Protein abundance in cultured multidrug-resistant Serratia marcescens strain Sm36

Serratia marcescens is a Gram-negative enterobacterium and a frequent cause of healthcare-associated infections, and strain Sm36 is resistant to multiple antibiotics. Here whole-cell protein extracts from cultures grown without antibiotic were digested and measured by label-free shotgun proteomics.

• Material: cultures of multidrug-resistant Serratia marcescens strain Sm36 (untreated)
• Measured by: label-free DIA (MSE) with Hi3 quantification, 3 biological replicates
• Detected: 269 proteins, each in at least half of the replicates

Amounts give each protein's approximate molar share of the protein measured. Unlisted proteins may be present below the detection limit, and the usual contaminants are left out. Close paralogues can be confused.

tufA_1 (Elongation factor Tu): 2.9%; gapA (Glyceraldehyde-3-phosphate dehydrogenase): 2.7%; hupA (DNA-binding protein): 2.4%; groL (60 kDa chaperonin): 2%; eno (Enolase): 1.9%; AB868_03554 (Flagellin): 1.7%; AB868_00263 (Osmotically-inducible protein Y): 1.7%; AB868_02320 (Formate C-acetyltransferase): 1.6%; AB868_01315 (Thioredoxin): 1.5%; fbaA (Fructose-bisphosphate aldolase): 1.3%; grcA (Autonomous glycyl radical cofactor): 1.3%; pgk (Phosphoglycerate kinase): 1.3%; dnaK (Chaperone protein DnaK): 1.2%; fusA (Elongation factor G): 1.1%; frr (Ribosome-recycling factor): 1.1%; tsaA (Alkyl hydroperoxide reductase C): 1%; AB868_04546 (DUF1090 domain-containing protein): 0.95%; cspE (Cold shock protein E (CspE)): 0.93%; cspC (Cold shock-like protein CspC): 0.92%; groES (10 kDa chaperonin): 0.91%; grxA (Glutaredoxin): 0.89%; clpB (Chaperone protein ClpB): 0.83%; rplJ (50S ribosomal protein L10): 0.82%; crr (Glucose-specific phosphotransferase enzyme IIA component): 0.82%.
htpG (Chaperone protein HtpG): 0.8%; rpsG (30S ribosomal protein S7): 0.78%; tpiA (Triosephosphate isomerase): 0.76%; gpmA (2_3-bisphosphoglycerate-dependent phosphoglycerate mutase): 0.74%; AB868_00588 (Catalase): 0.74%; lysS (Lysine--tRNA ligase): 0.73%; fabV (Enoyl-[acyl-carrier-protein] reductase): 0.71%; rplA (50S ribosomal protein L1): 0.69%; ilvC (Ketol-acid reductoisomerase (NADP(+))): 0.68%; sodB (Superoxide dismutase): 0.67%; acpP_1 (Acyl carrier protein): 0.66%; glnH (Amino acid ABC transporter substrate-binding protein): 0.66%; rplI (50S ribosomal protein L9): 0.66%; AB868_03305 (Aldehyde-alcohol dehydrogenase): 0.63%; tsf (Elongation factor Ts): 0.63%; rpsC (30S ribosomal protein S3): 0.62%; AB868_01644 (UPF0234 protein AB868_01644): 0.6%; ridA (2-iminobutanoate/2-iminopropanoate deaminase): 0.59%; cysK (Cysteine synthase): 0.58%; AB868_03332 (Putative glucose-6-phosphate 1-epimerase): 0.58%; AB868_02888 (Membrane protein): 0.58%; rpsE (30S ribosomal protein S5): 0.58%; grpE (Protein GrpE): 0.57%; glyA (Serine hydroxymethyltransferase): 0.56%.
dsbA (Thiol:disulfide interchange protein): 0.56%; rplS (50S ribosomal protein L19): 0.54%; AB868_02209 (6-phosphogluconate dehydrogenase_ decarboxylating): 0.53%; hupB (DNA-binding protein): 0.52%; rpsM (30S ribosomal protein S13): 0.52%; rplF (50S ribosomal protein L6): 0.51%; A8A12_20420 (Glutaredoxin): 0.5%; rpsJ (30S ribosomal protein S10): 0.5%; ORF1 (DUF1471 domain-containing protein): 0.49%; tig (Trigger factor): 0.49%; fldA (Flavodoxin): 0.48%; rplV (50S ribosomal protein L22): 0.48%; grxD (Glutaredoxin): 0.47%; yccJ (YccJ-like protein): 0.47%; raiA (Ribosomal subunit interface protein): 0.46%; luxS (S-ribosylhomocysteine lyase): 0.46%; iscU (Iron-sulfur cluster assembly scaffold protein IscU): 0.45%; AB868_03942 (DUF1508 domain-containing protein): 0.45%; rpsA (30S ribosomal protein S1): 0.44%; AB868_01722 (Peptidyl-prolyl cis-trans isomerase): 0.44%; rpsD (30S ribosomal protein S4): 0.44%; def (Peptide deformylase): 0.43%; budC (Meso-2,3-butanediol dehydrogenase): 0.42%; rplX (50S ribosomal protein L24): 0.42%.
AB868_03259 (DUF2498 family protein): 0.42%; rplD (50S ribosomal protein L4): 0.42%; AB868_04408 (Pyruvate dehydrogenase E1 component): 0.42%; tal (Transaldolase): 0.41%; hslU (ATP-dependent protease ATPase subunit HslU): 0.41%; AB868_00742 (Acetolactate synthase): 0.41%; AB868_00757 (Phosphoenolpyruvate-protein phosphotransferase): 0.4%; tpx (Thiol peroxidase): 0.4%; AB868_04346 (Transketolase): 0.39%; AB868_03550 (Cystine transporter subunit): 0.39%; lpdA (Dihydrolipoyl dehydrogenase): 0.39%; adk (Adenylate kinase): 0.39%; ptsH (HPr of PTS system): 0.39%; fabB (3-oxoacyl-ACP synthase): 0.38%; deoB (Phosphopentomutase): 0.38%; serC (Phosphoserine aminotransferase): 0.38%; rpsB (30S ribosomal protein S2): 0.37%; rplB (50S ribosomal protein L2): 0.37%; rpsF (30S ribosomal protein S6): 0.37%; rplM (50S ribosomal protein L13): 0.36%; cheY (Chemotaxis protein CheY): 0.36%; greA (Transcription elongation factor GreA): 0.36%; rplQ (50S ribosomal protein L17): 0.35%; yifE (UPF0438 protein YifE): 0.35%.
minD (Cell division inhibitor MinD): 0.35%; AB868_03892 (Thioredoxin peroxidase): 0.35%; icd (Isocitrate dehydrogenase): 0.35%; yjbJ (CsbD family protein): 0.34%; mdh (Malate dehydrogenase): 0.34%; pyk (Pyruvate kinase): 0.34%; rpsP (30S ribosomal protein S16): 0.34%; rpoA (DNA-directed RNA polymerase subunit alpha): 0.33%; AB868_03302 (Peptide ABC transporter substrate-binding protein): 0.32%; aceF (Acetyltransferase component of pyruvate dehydrogenase complex): 0.32%; glnA (Glutamine synthetase): 0.32%; AB868_02809 (N-ethylmaleimide reductase): 0.31%; nusB (Transcription antitermination protein NusB): 0.31%; rpsU (30S ribosomal protein S21): 0.31%; rplN (50S ribosomal protein L14): 0.3%; ftsZ (Cell division protein FtsZ): 0.3%; AB868_04107 (Glycine/betaine ABC transporter substrate-binding protein): 0.3%; efp (Elongation factor P): 0.3%; rpoC (DNA-directed RNA polymerase subunit beta'): 0.29%; nfuA (Fe/S biogenesis protein NfuA): 0.29%; dps (DNA protection during starvation protein): 0.29%; recA (Protein RecA): 0.29%; azoR (FMN dependent NADH:quinone oxidoreductase): 0.28%; rpsO (30S ribosomal protein S15): 0.28%.
lpcA (Phosphoheptose isomerase): 0.27%; sodA (Superoxide dismutase): 0.27%; ybeD (UPF0250 protein A8A12_17165): 0.27%; AB868_02791 (Pyruvate kinase): 0.27%; AB868_02874 (Glycosyl hydrolase family 3): 0.26%; AB868_03295 (DNA starvation/stationary phase protection protein): 0.26%; lpp (Major outer membrane lipoprotein Lpp): 0.26%, found in 2 of 3; rpoB (DNA-directed RNA polymerase subunit beta): 0.26%; rplT (50S ribosomal protein L20): 0.26%; AB868_02551 (CopC domain-containing protein): 0.26%; ppa (Inorganic pyrophosphatase): 0.26%; atpA (ATP synthase subunit alpha): 0.25%; AB868_01187 (Amino acid ABC transporter substrate-binding protein): 0.25%; rpmA (50S ribosomal protein L27): 0.25%; rplP (50S ribosomal protein L16): 0.25%; AB868_03406 (YebF-like protein): 0.25%, found in 2 of 3; ackA (Acetate kinase): 0.24%; A8A12_07250 (DUF2594 domain-containing protein): 0.24%; yggX (Probable Fe(2+)-trafficking protein): 0.23%; secB (Protein-export protein SecB): 0.23%; rpsR (30S ribosomal protein S18): 0.21%, found in 2 of 3; rpsL (30S ribosomal protein S12): 0.21%; AB868_01900 (Uncharacterized protein): 0.21%; rplC (50S ribosomal protein L3): 0.21%.
AB868_03368 (Keto-deoxy-phosphogluconate aldolase): 0.2%; dut (Deoxyuridine 5'-triphosphate nucleotidohydrolase): 0.2%; atpD (ATP synthase subunit beta): 0.2%; deoD (Purine nucleoside phosphorylase DeoD-type): 0.2%; rpmB (50S ribosomal protein L28): 0.19%; nusA (Transcription termination/antitermination protein NusA): 0.19%; msrA (Peptide methionine sulfoxide reductase MsrA): 0.19%; rpmC (50S ribosomal protein L29): 0.19%; AB868_01868 (Molybdate transporter): 0.19%; fabD (Malonyl CoA-acyl carrier protein transacylase): 0.19%; AB868_00880 (Peptidyl-prolyl cis-trans isomerase): 0.19%; AB868_00743 (Alpha-acetolactate decarboxylase): 0.19%; infA (Translation initiation factor IF-1): 0.18%; hldD (ADP-L-glycero-D-manno-heptose-6-epimerase): 0.18%, found in 2 of 3; AB868_00290 (TorR family transcriptional regulator): 0.18%, found in 2 of 3; asnA (Aspartate--ammonia ligase): 0.18%; asnB (Asparagine synthase (glutamine-hydrolyzing)): 0.18%; AB868_02502 (3-oxoacyl-[acyl-carrier-protein] synthase 2): 0.18%; rplY (50S ribosomal protein L25): 0.18%; ndk (Nucleoside diphosphate kinase): 0.17%; AB868_02892 (Acetyltransferase): 0.17%, found in 2 of 3; ydfG (3-hydroxy acid dehydrogenase/malonic semialdehyde reductase): 0.17%; asd (Aspartate-semialdehyde dehydrogenase): 0.17%; AB868_03904 (Arsenate reductase): 0.17%.
AB868_04633 (Quinone oxidoreductase): 0.17%; ssb1 (Single-stranded DNA-binding protein): 0.17%, found in 2 of 3; AB868_02347 (Aromatic amino acid aminotransferase): 0.16%; rplU (50S ribosomal protein L21): 0.16%, found in 2 of 3; serS (Serine--tRNA ligase): 0.16%; AB868_04717 (Keto-deoxy-phosphogluconate aldolase): 0.16%; fdx (2Fe-2S ferredoxin): 0.16%; rplO (50S ribosomal protein L15): 0.15%; hinT (Histidine triad (HIT) family protein): 0.15%; pheS (Phenylalanine--tRNA ligase alpha subunit): 0.15%; AB868_00494 (N-acetylmuramoyl-L-alanine amidase): 0.15%, found in 2 of 3; glmS (Glutamine--fructose-6-phosphate aminotransferase [isomerizing]): 0.15%; add (Adenosine deaminase): 0.14%, found in 2 of 3; ppnP (Pyrimidine/purine nucleoside phosphorylase): 0.14%; dksA (RNA polymerase-binding transcription factor DksA): 0.14%, found in 2 of 3; nusG (Transcription termination/antitermination protein NusG): 0.14%; AB868_02675 (Uncharacterized protein): 0.14%, found in 2 of 3; rpsQ (30S ribosomal protein S17): 0.14%, found in 2 of 3; AB868_01220 (Sugar phosphate isomerase/epimerase): 0.14%; AB868_01351 (Hydrolase): 0.13%; prs (Ribose-phosphate pyrophosphokinase): 0.13%, found in 2 of 3; zapB (Cell division protein ZapB): 0.13%; fur (Ferric uptake regulation protein): 0.13%; rpoZ (DNA-directed RNA polymerase subunit omega): 0.13%.
udp (Uridine phosphorylase): 0.13%; gorA (Glutathione reductase): 0.13%; AB868_00621 (Phosphate acetyltransferase): 0.13%; ycaR (UPF0434 protein A8A12_07740): 0.13%; AB868_00853 (Peptidyl-prolyl cis-trans isomerase): 0.12%, found in 2 of 3; rpmG (50S ribosomal protein L33): 0.12%; pheT (Phenylalanine--tRNA ligase beta subunit): 0.11%, found in 2 of 3; argG (Argininosuccinate synthase): 0.11%, found in 2 of 3; adhP (Alcohol dehydrogenase): 0.11%, found in 2 of 3; bolA (BolA family transcriptional regulator): 0.11%; A8A12_02630 (Probable transcriptional regulatory protein A8A12_02630): 0.1%, found in 2 of 3; kdsA (2-dehydro-3-deoxyphosphooctonate aldolase): 0.1%, found in 2 of 3; AB868_02700 (Uncharacterized protein YhfF): 0.1%; accB (Biotin carboxyl carrier protein of acetyl-CoA carboxylase): 0.1%; AB868_01563 (DUF2501 domain-containing protein): 0.1%, found in 2 of 3; rho (Transcription termination factor Rho): 0.1%; A8A12_14790 (Gamma-glutamylcyclotransferase): 0.099%; AB868_01592 (YaiA family protein): 0.097%; AB868_01713 (Thioredoxin domain-containing protein): 0.096%; map (Methionine aminopeptidase): 0.095%, found in 2 of 3; sspA (RNA polymerase-associated protein): 0.094%; AB868_01550 (Thiol:disulfide interchange protein): 0.091%, found in 2 of 3; rpsS (30S ribosomal protein S19): 0.091%, found in 2 of 3; AB868_00765 (Thiosulfate transporter subunit): 0.089%, found in 2 of 3.
deoC (Deoxyribose-phosphate aldolase): 0.088%, found in 2 of 3; chbB (N_N'-diacetylchitobiose utilization enzyme IIB of PTS transport system): 0.088%, found in 2 of 3; cysQ (3'(2')_5'-bisphosphate nucleotidase CysQ): 0.087%; fbp (Fructose-1_6-bisphosphatase class 1): 0.087%, found in 2 of 3; dapD (2_3_4_5-tetrahydropyridine-2_6-dicarboxylate N-succinyltransferase): 0.086%, found in 2 of 3; gcvH (Glycine cleavage system H protein): 0.082%, found in 2 of 3; btuE (Thioredoxin/glutathione peroxidase BtuE): 0.081%, found in 2 of 3; AB868_02553 (DUF2511 domain-containing protein): 0.081%, found in 2 of 3; AB868_02069 (Carbonic anhydrase): 0.08%; AB868_04076 (DUF2158 domain-containing protein): 0.078%, found in 2 of 3; ihfA (Integration host factor subunit alpha): 0.078%, found in 2 of 3; AB868_02522 (UPF0227 protein AB868_02522): 0.077%, found in 2 of 3; ftnA (Ferritin): 0.077%; fabG (3-oxoacyl-[acyl-carrier-protein] reductase): 0.076%, found in 2 of 3; hslO (33 kDa chaperonin): 0.076%; sucD (Succinate--CoA ligase): 0.075%, found in 2 of 3; rnk (Regulator of nucleoside diphosphate kinase): 0.075%, found in 2 of 3; ybeY (Endoribonuclease YbeY): 0.074%, found in 2 of 3; hisA (1-(5-phosphoribosyl)-5-[(5-phosphoribosylamino)methylideneamino] imidazole-4-carboxamide isomerase): 0.073%, found in 2 of 3; arnA (Bifunctional polymyxin resistance protein ArnA): 0.073%, found in 2 of 3; AB868_03320 (DUF1496 domain-containing protein): 0.073%, found in 2 of 3; AB868_04303 (UPF0149 protein AB868_04303): 0.072%; upp (Uracil phosphoribosyltransferase): 0.071%; rof (Protein rof): 0.07%, found in 2 of 3.
AB868_02232 (Cystathionine beta-lyase): 0.069%, found in 2 of 3; AB868_01871 (Pyridoxal phosphate phosphatase): 0.067%; hns (DNA-binding protein): 0.066%; minE (Cell division topological specificity factor): 0.066%; A8A12_19435 (Flavodoxin): 0.061%, found in 2 of 3; rraA (Regulator of ribonuclease activity A): 0.059%, found in 2 of 3; AB868_02461 (Uncharacterized protein): 0.059%, found in 2 of 3; AB868_00196 (L_D-transpeptidase): 0.057%, found in 2 of 3; AB868_01168 (FMN-binding protein MioC): 0.056%, found in 2 of 3; AB868_00103 (Acetyltransferase): 0.054%, found in 2 of 3; yedF (Predicted transporter component): 0.053%, found in 2 of 3; rmlC (dTDP-4-dehydrorhamnose 3_5-epimerase): 0.05%, found in 2 of 3; yfbU (UPF0304 protein AB868_00618): 0.049%, found in 2 of 3; pyrE (Orotate phosphoribosyltransferase): 0.048%, found in 2 of 3; rpsH (30S ribosomal protein S8): 0.042%, found in 2 of 3; gltA (Citrate synthase): 0.041%, found in 2 of 3; gpt (Xanthine-guanine phosphoribosyltransferase): 0.04%; arnB (UDP-4-amino-4-deoxy-L-arabinose--oxoglutarate aminotransferase): 0.039%, found in 2 of 3; AB868_00628 (Isopentenyldiphosphate isomerase): 0.037%; ptsN (Nitrogen regulatory protein): 0.036%, found in 2 of 3; AB868_03283 (YCII-like protein): 0.035%, found in 2 of 3; xseB (Exodeoxyribonuclease 7 small subunit): 0.034%, found in 2 of 3; nrdB (Ribonucleoside-diphosphate reductase): 0.034%; metJ (Met repressor): 0.033%.
AB868_01194 (Chromate reductase_ Class I_ flavoprotein): 0.029%, found in 2 of 3; AB868_02418 (Universal stress protein): 0.026%, found in 2 of 3; msrB (Peptide methionine sulfoxide reductase MsrB): 0.018%, found in 2 of 3; sufA (Fe-S cluster assembly scaffold SufA): 0.017%, found in 2 of 3; AB868_02333 (Cold shock domain-containing protein): 0.0046%, found in 2 of 3.

Translation elongation factors, glycolytic enzymes (glyceraldehyde-3-phosphate dehydrogenase, enolase, fructose-bisphosphate aldolase, phosphoglycerate kinase) and the GroEL and DnaK chaperones lead the list, as expected for a growing enterobacterium. Flagellin is also among the most abundant proteins, consistent with a motile culture, and oxidative-stress enzymes such as alkyl hydroperoxide reductase, catalase and superoxide dismutase rank high.